## Interaction partners of RLTPR Q575E in mouse CD4+ T cells after 2 min of pervanadate

RLTPR (CARMIL2) links the costimulatory receptor CD28 to the CARMA1 (CARD11) pathway that activates NF-kappa-B in T cells. Mice expressing a One-Strep-tagged RLTPR with a Q575E substitution provided CD4+ T cells that were briefly expanded, treated for 2 min with the tyrosine phosphatase inhibitor pervanadate, and used for Strep-Tactin affinity purification. Pull-downs from untagged wild-type T cells given the same treatment are the control.

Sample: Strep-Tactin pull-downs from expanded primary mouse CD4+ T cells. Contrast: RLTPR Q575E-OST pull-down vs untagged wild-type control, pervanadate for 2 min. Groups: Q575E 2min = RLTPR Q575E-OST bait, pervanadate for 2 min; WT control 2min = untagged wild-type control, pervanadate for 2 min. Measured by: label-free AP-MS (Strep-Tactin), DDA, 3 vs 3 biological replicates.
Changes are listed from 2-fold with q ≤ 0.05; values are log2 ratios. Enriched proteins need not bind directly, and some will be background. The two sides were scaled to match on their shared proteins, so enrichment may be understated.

Of 763 proteins compared, 4 were enriched.

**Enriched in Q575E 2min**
{"symbol": "Card11", "name": "Caspase recruitment domain-containing protein 11", "log2_ratio": "+10.8", "replicates_agreeing": "3/3", "q": 0.006}
{"symbol": "Carmil2", "name": "Capping protein, Arp2/3 and myosin-I linker protein 2", "log2_ratio": "+6.7", "replicates_agreeing": "3/3", "q": 0.006}
{"symbol": "Ankhd1", "name": "Ankyrin repeat and KH domain containing 1", "log2_ratio": "+4.8", "replicates_agreeing": "3/3", "q": 0.03}
{"symbol": "Usp9x", "name": "Ubiquitin carboxyl-terminal hydrolase 9X", "log2_ratio": "+4.6", "replicates_agreeing": "3/3", "q": 0.03}

CARD11 is strongly enriched with the mutant bait, and USP9X and ANKHD1 are also recovered.